fhuA – Ferrichrome outer membrane transporter/phage receptor in Escherichia coli [P06971]

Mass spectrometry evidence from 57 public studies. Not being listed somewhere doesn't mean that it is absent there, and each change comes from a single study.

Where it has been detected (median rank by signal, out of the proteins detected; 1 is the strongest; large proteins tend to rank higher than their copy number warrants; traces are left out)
- cultured cells (Escherichia coli with Escherichia virus T7); no. 240 of 2700 (1 study)
- cultured cells; no. 520 of 1800 (42 studies, middle half 330 to 870)
- cultured cells (Escherichia coli with Escherichia phage hildybeyeler); no. 800 of 2400 (1 study)
- adhered cells; no. 590 of 950 (1 study)
- biofilm; no. 1500 of 2400 (1 study)

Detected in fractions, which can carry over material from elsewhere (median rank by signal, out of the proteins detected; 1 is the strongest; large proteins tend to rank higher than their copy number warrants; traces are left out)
- cultured cells, membrane vesicles, gradient fraction 8; no. 8 of 2000 (1 study)
- cultured cells, membrane vesicles; no. 8 of 1500 (1 study)
- cultured cells, membrane vesicles, gradient fraction 7; no. 10 of 2000 (1 study)
- cultured cells, membrane vesicles, gradient fraction 10; no. 8 of 1100 (1 study)
- cultured cells, membrane vesicles, gradient fraction 11; no. 11 of 1900 (1 study)
- cultured cells, membranes; no. 18 of 1600 (2 studies, 12 to 23)
- cultured cells, membrane vesicles, gradient fraction 6; no. 22 of 2000 (1 study)
- cultured cells, membrane vesicles, gradient fraction 5; no. 66 of 2000 (1 study)
- cultured cells, Tris/SDS-soluble fraction; no. 58 of 650 (1 study)
- cultured cells, extracellular vesicles; no. 60 of 660 (2 studies, 20 to 99)
- cultured cells, membrane vesicles, gradient fraction 4; no. 140 of 2000 (1 study)
- cultured cells, outer membrane vesicles; no. 60 of 210 (1 study)
- cultured cells, outer membrane; no. 95 of 400 (1 study)
- cultured cells, inclusion bodies; no. 180 of 1100 (1 study)
- cultured cells, protein aggregates; no. 270 of 2400 (1 study)
- culture medium (Escherichia phage lambda with Escherichia coli); no. 270 of 1500 (1 study)
- cultured cells, insoluble fraction; no. 440 of 2000 (2 studies, 290 to 590)

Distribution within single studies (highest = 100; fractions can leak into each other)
- fractions of cultured cells: membrane vesicles 100, membrane vesicles, gradient fraction 8 97, membrane vesicles, gradient fraction 10 94, membrane vesicles, gradient fraction 11 71, down to membrane vesicles, gradient fraction 2 8
- fractions of cultured cells: Tris/SDS-soluble fraction 100, Tris/Triton X-100-soluble fraction 2

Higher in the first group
- fur deletion vs wild type, anaerobic growth, in uropathogenic Escherichia coli CFT073 cells grown in MOPS glucose minimal medium: 22× (n=3)
- fur ryhB double deletion vs wild type, anaerobic growth, in uropathogenic Escherichia coli CFT073 cells grown in MOPS glucose minimal medium: 8.7× (n=3)
- fur ryhB double deletion vs wild type, aerobic growth, in uropathogenic Escherichia coli CFT073 cells grown in MOPS glucose minimal medium: 4.6× (n=3)
- fur deletion vs wild type, anaerobic growth, in Escherichia coli K-12 MG1655 cells grown in MOPS glucose minimal medium: 48× (n=3); this study has 3 more such comparisons
- 45 min outgrowth vs stationary phase (0 min), in Escherichia coli K-12 cells growing in LB: 4.4× (n=2)
- 90 min outgrowth vs stationary phase (0 min), in Escherichia coli K-12 cells growing in LB: 15× (n=2)
- tolC ybjP double deletion vs wild type, exponential phase, in Escherichia coli BW25113 cells grown in Mueller Hinton broth, exponential phase: 8.5× (n=3)
- tolC ybjP double deletion vs wild type, stationary phase, in Escherichia coli BW25113 cells grown in Mueller Hinton broth, stationary phase: quantified only in ΔtolC ΔybjP stationary (n=3)

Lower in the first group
- relA spoT double mutant vs wild type, in Escherichia coli MG1655 cultures grown to mid-log phase: 1.5× (n=3)
- early stationary phase vs exponential phase, in OOPS interphase (protein-RNA adducts) from UV-cross-linked Escherichia coli K-12 DH5α cells grown in M9LB medium: 2× (n=3)
- nitroxoline-resistant mutant M1 vs wild type, in Escherichia coli ATCC 25922 grown to early stationary phase in Mueller-Hinton broth: 1.6× (n=4)
- nitroxoline-resistant mutant M10 vs wild type, in Escherichia coli ATCC 25922 grown to early stationary phase in Mueller-Hinton broth: 1.7× (n=4)
- recA deletion vs wild type, both treated with ciprofloxacin, in Escherichia coli ATCC 25922 cultures in LB medium: 1.5× (n=6)
- recA deletion vs wild type, both treated with ciprofloxacin, in Escherichia coli clinical isolate FI10 cultures in LB medium: 1.8× (n=6)
- strain LY177 vs strain BW25113, both in glucose, in Escherichia coli cells grown in M9 minimal medium: quantified only in BW25113 glucose (n=3)

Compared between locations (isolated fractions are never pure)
- Tris/SDS-soluble fraction vs Tris-soluble fraction, in Escherichia coli K-12 MG1655 cells grown in LB to early stationary phase: quantified only in SDS-soluble (n=3)
- outer membrane vesicles vs parent whole bacteria, in Escherichia coli cultured cells: 71× higher (n=3)